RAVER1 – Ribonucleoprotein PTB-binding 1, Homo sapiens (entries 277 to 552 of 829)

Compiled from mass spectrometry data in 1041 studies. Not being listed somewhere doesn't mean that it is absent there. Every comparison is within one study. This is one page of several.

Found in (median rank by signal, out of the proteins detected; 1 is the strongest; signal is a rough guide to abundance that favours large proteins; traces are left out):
Mast97 cells — rank 2200 of 8700 (1 study)
granulosa cells — rank 1700 of 5200 (2 studies, 1500 to 1900)
iPSC-derived cardiomyocyte differentiation culture — rank 1600 of 4400 (1 study)
SW1710 cells — rank 1200 of 2500 (1 study)
SK-MEL-147 cells — rank 2100 of 8000 (1 study)
hTERT RPE-1 cells — rank 2000 of 7100 (3 studies, 2000 to 2400)
U251 cells — rank 1800 of 5400 (3 studies, 1300 to 2400)
iPSC-derived myoblasts — rank 1800 of 5700 (1 study)
AMO-1 cells — rank 1500 of 3900 (2 studies, 890 to 2100)
LUHMES cells — rank 1700 of 4700 (2 studies, 1400 to 1900)
osteosarcoma cells — rank 2000 of 7100 (1 study)
AML blasts — rank 1800 of 5800 (2 studies, 830 to 2900)
SCC-25 cells — rank 1400 of 3300 (1 study)
IMR-32 cells — rank 1400 of 3200 (1 study)
Caki-1 cells — rank 1400 of 3400 (1 study)
A549 cells (Homo sapiens with Influenza B virus) — rank 1800 of 5300 (1 study)
THP-1 macrophages (Homo sapiens with Vaccinia virus) — rank 2100 of 7200 (1 study)
bone marrow mesenchymal progenitor cells — rank 1400 of 3500 (1 study)
differentiated neurons — rank 1400 of 3200 (1 study)
SK-MEL-239 cells — rank 1700 of 4700 (1 study)
HBLAK cells — rank 1200 of 2400 (1 study)
U2OS cells — rank 1800 of 5200 (18 studies, middle half 1600 to 2500)
Ewing sarcoma xenograft tumors (Homo sapiens with Mus musculus) — rank 1800 of 5600 (1 study)
A549 cells (Homo sapiens with Human adenovirus C serotype 5) — rank 1900 of 5600 (1 study)
2102Ep cells — rank 1400 of 3200 (1 study)
AC16 cells — rank 2000 of 6500 (2 studies, 1900 to 2100)
bone marrow plasma cells — rank 1700 of 4900 (2 studies, 1700 to 1800)
RKO cells — rank 1900 of 5600 (8 studies, middle half 1800 to 2800)
NCI-H1568 cells — rank 2100 of 7200 (1 study)
HK-2 cells (Homo sapiens with Severe acute respiratory syndrome coronavirus 2) — rank 1600 of 4300 (1 study)
Panc 10.05 cells — rank 1800 of 5500 (1 study)
mammary epithelial and breast cancer cell lines — rank 1600 of 4300 (1 study)
monocytes — rank 1300 of 2800 (3 studies, 1200 to 1500)
Huh7 xenograft tumor (Homo sapiens with Mus musculus) — rank 1700 of 4400 (1 study)
22Rv1 cells — rank 1800 of 5100 (9 studies, middle half 1600 to 2100)
OVCAR-3 cells — rank 2300 of 8700 (2 studies, 2000 to 2700)
iPS cells — rank 1600 of 3800 (4 studies, 1100 to 2000)
tonsil — rank 1800 of 5000 (1 study)
Panc-1 cells — rank 2000 of 6200 (6 studies, 1300 to 3700)
teratoma — rank 1500 of 3400 (1 study)
giant cell tumor of bone cells — rank 2100 of 7000 (1 study)
MDA-MB-231 cells — rank 1700 of 4700 (32 studies, middle half 1300 to 2000)
SKOV3-IP1 cells — rank 2000 of 6300 (1 study)
PL45 cells — rank 1300 of 2500 (1 study)
MCF10A cells — rank 2000 of 6300 (7 studies, 1800 to 2800)
vertebra bone marrow — rank 1900 of 5400 (1 study)
NIH:OVCAR-3 cells — rank 1800 of 4900 (1 study)
brain microvascular endothelial cells — rank 1800 of 4900 (5 studies, 1600 to 2000)
HK-2 cells — rank 1700 of 4600 (2 studies, 1300 to 2200)
N/TERT keratinocytes — rank 1800 of 4700 (1 study)
brain endothelial cells — rank 2400 of 8500 (1 study)
colon — rank 1700 of 4400 (3 studies, 1200 to 2600)
SU-DIPGXIII cells — rank 1300 of 2600 (1 study)
SK-OV-3 cells — rank 1600 of 3900 (5 studies, 250 to 2900)
prostate — rank 1800 of 4700 (2 studies, 1500 to 2000)
Huh7 cells (Homo sapiens with MERS coronavirus) — rank 2100 of 6900 (1 study)
pericytes — rank 2100 of 6500 (1 study)
GAMG cells — rank 2200 of 7000 (2 studies, 1800 to 2600)
melanoma tumor — rank 1400 of 2700 (1 study)
pericytes (Homo sapiens with Human immunodeficiency virus 1 with Severe acute respiratory syndrome coronavirus 2) — rank 2100 of 6500 (1 study)
pancreatic stellate cells — rank 1700 of 4200 (1 study)
neural stem cell spheroids — rank 1300 of 2600 (1 study)
medulloblastoma tumor — rank 2400 of 8300 (1 study)
jejunal enteroids — rank 2100 of 6700 (1 study)
SW480 cells — rank 2100 of 6700 (8 studies, middle half 1600 to 2700)
92-1 cells — rank 1400 of 2900 (1 study)
pericytes (Homo sapiens with Severe acute respiratory syndrome coronavirus 2) — rank 2100 of 6500 (1 study)
colon cancer cells — rank 2100 of 6100 (1 study)
pancreatic stroma — rank 1900 of 5300 (1 study)
OE33 cells — rank 1800 of 4600 (2 studies, 1600 to 2000)
WPMY-1 cells — rank 1500 of 3100 (1 study)
ECRF24 cells — rank 1500 of 3300 (1 study)
SUIT-2 cells — rank 1300 of 2300 (2 studies, 1200 to 1400)
RPTEC/TERT1 cells — rank 1500 of 3300 (2 studies, 1300 to 1800)
kidney tubular epithelial cells — rank 2600 of 9200 (1 study)
OVCAR-8 cells — rank 2100 of 6000 (3 studies, 1300 to 2100)
Calu-3 cells — rank 2300 of 7400 (2 studies, 2300 to 2400)
KURAMOCHI cells — rank 1900 of 5100 (1 study)
MNT-1 cells — rank 2000 of 5800 (2 studies, 1600 to 2500)
EGI-1 cells — rank 2000 of 5800 (1 study)
786-O cells — rank 1200 of 2200 (1 study)
A-498 cells — rank 2000 of 5300 (2 studies, 1700 to 2300)
colon mucosa — rank 1500 of 3300 (3 studies, 1300 to 2400)
nasal epithelium ALI culture — rank 1800 of 4300 (1 study)
LPS141 cells — rank 2200 of 6600 (1 study)
BT-549 cells — rank 2100 of 5900 (4 studies, 960 to 2900)
KCNR cells — rank 2500 of 8700 (1 study)
mesangial cells — rank 2200 of 6800 (1 study)
kidney endothelial cells — rank 2500 of 8500 (1 study)
RH36 cells — rank 1800 of 4300 (1 study)
BE(2)-C cells — rank 2000 of 5400 (2 studies, 1800 to 2200)
liver metastasis — rank 2300 of 7000 (1 study)
A673 cells — rank 2100 of 5900 (2 studies, 1100 to 3100)
differentiated neural progenitor cells — rank 2100 of 5900 (1 study)
prostate cancer organoids — rank 2300 of 7100 (1 study)
CHME3 cells — rank 1700 of 3800 (1 study)
PNT1A cells — rank 2000 of 5300 (1 study)
iPSC-derived podocytes — rank 1600 of 3400 (1 study)
melanoma — rank 2400 of 7300 (3 studies, 1600 to 2800)
coronary artery endothelial cells — rank 1900 of 4700 (3 studies, 1400 to 3000)
HPDE cells — rank 1400 of 2500 (1 study)
low-grade serous ovarian carcinoma cell lines — rank 2000 of 5500 (1 study)
bronchial epithelial cells (Homo sapiens with Severe acute respiratory syndrome-related coronavirus) — rank 2000 of 5400 (1 study)
breast tumor — rank 1900 of 4600 (5 studies, 1000 to 2300)
A549-hACE2 cells (Homo sapiens with Severe acute respiratory syndrome coronavirus 2) — rank 2300 of 6700 (1 study)
A549-hACE2 cells — rank 2300 of 6700 (1 study)
brain organoids (Homo sapiens with Oropouche virus) — rank 2000 of 5200 (1 study)
epidermis — rank 1400 of 2600 (1 study)
dermal fibroblasts — rank 2100 of 5800 (6 studies, 1600 to 3300)
NB1 cells — rank 2500 of 8300 (2 studies, 2000 to 3100)
iPSC-derived endothelial cells — rank 2300 of 6700 (1 study)
umbilical vein endothelial cells — rank 2100 of 5600 (4 studies, 1100 to 3000)
NCI-H2030 cells — rank 2100 of 5600 (2 studies, 2000 to 2200)
SK-MEL-28 cells — rank 2900 of 11000 (1 study)
cerebral organoids — rank 2100 of 5400 (9 studies, middle half 1700 to 2800)
aortic endothelial cells — rank 2600 of 8600 (1 study)
mesenchymal stem cells — rank 2400 of 6900 (2 studies, 1500 to 3200)
A549 cells — rank 2300 of 6700 (22 studies, middle half 1900 to 3200)
monocytes (Homo sapiens with Zika virus) — rank 1500 of 2800 (1 study)
lung endothelial cells — rank 2600 of 8500 (1 study)
C3A cells — rank 1700 of 3400 (1 study)
SF188 cells — rank 1500 of 2800 (1 study)
A549-ACE2 cells — rank 2200 of 5700 (3 studies, 990 to 2300)
bronchial epithelial cells (Homo sapiens with Severe acute respiratory syndrome coronavirus 2) — rank 2100 of 5400 (1 study)
Hs 578T cells — rank 2200 of 5600 (2 studies, 840 to 3500)
SK-N-SH cells (Homo sapiens with Severe acute respiratory syndrome coronavirus 2) — rank 2000 of 4600 (1 study)
BLM cells — rank 2500 of 7700 (1 study)
HUVEC — rank 2300 of 6500 (5 studies, 2200 to 4100)
BT12 cells — rank 1400 of 2400 (1 study)
iPSC-derived neurons — rank 2500 of 7500 (4 studies, 1400 to 5400)
SW480 and SW620 cells — rank 1700 of 3700 (1 study)
pancreatic neuroendocrine neoplasm — rank 2400 of 7000 (1 study)
SQ20B cells — rank 1600 of 3200 (1 study)
ileum — rank 1700 of 3500 (1 study)
nasal epithelium ALI culture (Homo sapiens with Severe acute respiratory syndrome coronavirus 2) — rank 1900 of 4300 (1 study)
ACHN cells — rank 1700 of 3400 (1 study)
brainstem organoids — rank 1600 of 3000 (1 study)
dermal microvascular endothelial cells — rank 2400 of 6700 (2 studies, 2300 to 2400)
LM2 cells — rank 2500 of 7400 (1 study)
pancreas — rank 2300 of 6200 (3 studies, 2100 to 2400)
endothelial colony forming cells — rank 2700 of 8300 (1 study)
liver endothelial cells — rank 2700 of 8400 (1 study)
neuroblastoma cells — rank 1500 of 2700 (2 studies, 690 to 2400)
SW48 cells — rank 1700 of 3400 (1 study)
RPE1 cells — rank 1600 of 3000 (3 studies, 1600 to 1900)
A549-ACE2 cells (Homo sapiens with Severe acute respiratory syndrome coronavirus 2) — rank 2200 of 5700 (3 studies, 1000 to 2500)
HBEC3-KT cells — rank 2000 of 4600 (1 study)
HaCaT cells — rank 2600 of 7500 (4 studies, 1600 to 2900)
UPMM3 cells — rank 1700 of 3200 (1 study)
glioblastoma tumor — rank 1700 of 3100 (1 study)
Caco-2 cells (Homo sapiens with Severe acute respiratory syndrome coronavirus 2) — rank 2100 of 5100 (4 studies, 1000 to 2600)
choroid plexus organoids — rank 2400 of 6300 (1 study)
skin tumor — rank 2400 of 6500 (1 study)
BEAS-2B cells — rank 2100 of 5200 (2 studies, 1900 to 2400)
mature monocyte-derived dendritic cells — rank 1800 of 3800 (1 study)
Calu-3 cells (Homo sapiens with Severe acute respiratory syndrome coronavirus 2) — rank 2600 of 7400 (4 studies, 2300 to 3600)
A549 cells (Homo sapiens with Severe acute respiratory syndrome coronavirus 2) — rank 1900 of 4100 (4 studies, 1200 to 3200)
A549 cells (Homo sapiens with Influenza A virus) — rank 2800 of 8600 (3 studies, 1700 to 4100)
Huh1 cells — rank 2300 of 5900 (2 studies, 1900 to 2700)
colorectal tumor — rank 1900 of 4000 (5 studies, 1100 to 2400)
iPSC-derived neural cells — rank 2700 of 8300 (1 study)
kidney organoids — rank 1900 of 3800 (2 studies, 1700 to 2100)
BT-20 cells — rank 2400 of 6000 (2 studies, 2100 to 2600)
rectal cancer — rank 1900 of 4000 (1 study)
PC-3 and PC-3M cells — rank 1600 of 2600 (1 study)
HCT-15 cells — rank 2300 of 5900 (2 studies, 2200 to 2500)
transplanted colon organoids — rank 2100 of 4700 (1 study)
iPSC-derived astrocytes — rank 2500 of 6800 (4 studies, 1400 to 4700)
HLE-B3 cells — rank 2100 of 4600 (1 study)
cardiac endothelial cells — rank 2800 of 8400 (1 study)
JSQ-3 cells — rank 1800 of 3300 (1 study)
embryoid bodies — rank 2600 of 7200 (1 study)
THP-1 cells (Homo sapiens with Mycobacterium marinum) — rank 1700 of 3100 (1 study)
endometrium — rank 1900 of 4000 (1 study)
lung tumor — rank 2100 of 4700 (5 studies, 1200 to 3200)
MEL202 R625G-DEG cells — rank 2800 of 7900 (1 study)
ARPE-19 cells — rank 2500 of 6600 (2 studies, 2100 to 2900)
neutrophils — rank 1900 of 3800 (2 studies, 1600 to 2300)
intermediate monocytes — rank 2000 of 4100 (1 study)
cholangiocytes — rank 2700 of 7500 (1 study)
triple-negative breast cancer cells — rank 1500 of 2300 (1 study)
cortical plate — rank 1600 of 2600 (1 study)
mature monocyte-derived dendritic cells (Homo sapiens with human herpesvirus 1) — rank 2000 of 3800 (1 study)
bone marrow mesenchymal stem cells — rank 2700 of 7100 (1 study)
HFF-1 cells — rank 2700 of 7200 (2 studies, 2500 to 3000)
LN-18 cells — rank 1500 of 2300 (1 study)
PEO1 cells — rank 2600 of 6300 (1 study)
CuFi-5 cells — rank 2000 of 3700 (1 study)
A1847 cells — rank 2200 of 4400 (1 study)
liver sinusoidal endothelial cells — rank 2700 of 6800 (1 study)
glioblastoma primary cells — rank 1800 of 3200 (1 study)
HSMM-C3 cells — rank 2100 of 4100 (1 study)
mature monocyte-derived dendritic cells (Homo sapiens with human herpesvirus 2) — rank 2000 of 3800 (1 study)
jejunal enterocytes — rank 2600 of 6200 (1 study)
LS174T cells — rank 2300 of 4700 (2 studies, 1800 to 2700)
iPSC-derived macrophages — rank 2800 of 7200 (2 studies, 2600 to 3000)
LGG275 astrocytoma cells — rank 2400 of 5300 (1 study)
NLF cells — rank 2000 of 3600 (1 study)
kidney tubulointerstitium — rank 2700 of 6800 (1 study)
HPAC cells — rank 2200 of 4300 (2 studies, 1500 to 2800)
UPMM2 cells — rank 1800 of 3000 (1 study)
SK-N-BE(2)-C cells — rank 2300 of 4700 (1 study)
Patu-T cells — rank 1700 of 2800 (1 study)
CD8+ T cell clones — rank 1800 of 2800 (1 study)
iPSC-derived microglia — rank 2700 of 6700 (2 studies, 2000 to 3500)
iPSC-derived midbrain progenitor cells — rank 2700 of 6700 (1 study)
pelvis bone marrow — rank 2500 of 5500 (1 study)
GSC456 glioblastoma stem cells — rank 2800 of 7000 (1 study)
telencephalic organoids — rank 2600 of 5900 (1 study)
blood outgrowth endothelial cells — rank 3000 of 8300 (1 study)
pancreatic duct-like organoids — rank 2400 of 5200 (2 studies, 2300 to 2400)
A549-ACE2 cells (Homo sapiens with Severe acute respiratory syndrome-related coronavirus) — rank 2500 of 5700 (1 study)
bone marrow mesenchymal stromal cells — rank 2600 of 5800 (1 study)
HFFF-TERT fibroblasts — rank 2800 of 6900 (2 studies, 2100 to 3500)
MDA-MB-231-LM2 cells — rank 2500 of 5600 (1 study)
blood neutrophils — rank 2200 of 4400 (4 studies, 1700 to 2600)
monocyte-derived mature dendritic cells — rank 2100 of 3900 (1 study)
OV231 cells — rank 2900 of 7200 (1 study)
monocyte-derived mature dendritic cells (Homo sapiens with Human alphaherpesvirus 1) — rank 2100 of 3900 (1 study)
H226 cells — rank 1900 of 3100 (1 study)
SK-BR-3 cells — rank 2500 of 5600 (3 studies, 2200 to 2900)
T47D cells — rank 2500 of 5600 (5 studies, 1500 to 3200)
jejunal mucosa — rank 2700 of 6400 (1 study)
skin organoid epidermis — rank 2900 of 7100 (1 study)
MCF7 and T47D cells — rank 3000 of 7400 (1 study)
synovial fibroblasts — rank 2700 of 6000 (1 study)
SiHa cells (Homo sapiens with Human papillomavirus type 16) — rank 2200 of 3900 (1 study)
dermal lymphatic endothelial cells — rank 2400 of 4600 (1 study)
keratinocytes — rank 2300 of 4200 (2 studies, 2100 to 2400)
monocyte-derived macrophages — rank 2700 of 5800 (4 studies, 2000 to 3900)
NCI-H838 cells — rank 2000 of 3100 (1 study)
HFFF-TERT fibroblasts (Homo sapiens with Vaccinia virus) — rank 2900 of 6900 (2 studies, 2300 to 3600)
SW1990 cells — rank 2900 of 7000 (1 study)
colorectal cancer organoids — rank 2800 of 6300 (2 studies, 2600 to 3000)
HPAF-II cells — rank 2200 of 3800 (2 studies, 1600 to 2800)
IMR-90 cells — rank 3100 of 7500 (1 study)
NCI-H1650 cells — rank 2000 of 3300 (1 study)
RCC4 cells — rank 2800 of 6300 (1 study)
Capan-2 cells — rank 2100 of 3700 (2 studies, 1400 to 2900)
pancreatic islets — rank 2600 of 5200 (2 studies, 1900 to 3300)
HT-1080 cells — rank 2500 of 5000 (5 studies, 1300 to 3100)
internal thoracic artery endothelial cells — rank 2000 of 3000 (1 study)
neuroepithelial stem cells — rank 2000 of 3200 (1 study)
glioblastoma stem cells — rank 2100 of 3400 (1 study)
LNCaP cells — rank 2900 of 6300 (5 studies, 2200 to 3300)
colon goblet cells — rank 3000 of 6800 (1 study)
skin fibroblasts — rank 2300 of 4100 (5 studies, 1500 to 2600)
brain — rank 2800 of 5700 (2 studies, 2300 to 3200)
iPSC-derived retinal pigment epithelium — rank 3200 of 7600 (1 study)
UPMD2 cells — rank 2100 of 3200 (1 study)
osteoblasts — rank 3100 of 7100 (1 study)
H4 neuroglioma cells — rank 2200 of 3500 (1 study)
monocyte-derived mature dendritic cells (Homo sapiens with Human alphaherpesvirus 2) — rank 2300 of 3900 (1 study)
gingival fibroblasts (Homo sapiens with Human alphaherpesvirus 1) — rank 2700 of 5200 (1 study)
SNU-C5 cells (Homo sapiens with Escherichia coli) — rank 3600 of 9100 (1 study)
microglia — rank 3200 of 7200 (1 study)
skin-derived mast cells — rank 2400 of 4100 (1 study)
fibroblasts (Homo sapiens with human cytomegalovirus) — rank 3000 of 6600 (1 study)
iPSC-derived neuronal cells — rank 3300 of 7600 (1 study)
intestinal organoid monolayers (Homo sapiens with microbial community) — rank 3000 of 6300 (1 study)
skull bone marrow — rank 2500 of 4300 (1 study)
HaCaT cells (Homo sapiens with Human alphaherpesvirus 1) — rank 3100 of 6600 (1 study)
articular chondrocytes — rank 3200 of 7200 (1 study)
BeWo b30 cells — rank 2400 of 4000 (1 study)
cardiac organoids — rank 3100 of 6600 (1 study)
LS1034 cells — rank 3400 of 7900 (1 study)
adrenal gland — rank 3200 of 6900 (2 studies, 3000 to 3400)
iPSC-derived astrocytes (Homo sapiens with JC polyomavirus) — rank 3400 of 7600 (1 study)
ovarian clear cell carcinoma cells — rank 3100 of 6100 (1 study)
blastocyst — rank 3000 of 5800 (1 study)
kidney tubules — rank 2800 of 5000 (1 study)
bone marrow stromal stem cells — rank 2400 of 3700 (1 study)
cortical organoids — rank 2800 of 4900 (4 studies, 1700 to 3300)
SNU-C5 cells — rank 3600 of 8000 (1 study)
cultured breast cell line — rank 3400 of 6900 (1 study)
HFF-1 cells (Homo sapiens with Human betaherpesvirus 5) — rank 2900 of 5100 (1 study)